Coatomer subunit gamma (NCU01992) in Neurospora crassa

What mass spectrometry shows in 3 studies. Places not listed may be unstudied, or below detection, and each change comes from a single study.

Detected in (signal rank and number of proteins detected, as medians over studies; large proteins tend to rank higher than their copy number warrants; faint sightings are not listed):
- mycelium; rank 130 of 3600 (1 study)
- conidia; rank 140 of 3600 (1 study)
- cultured cells; rank 290 of 3200 (2 studies, 180 to 400)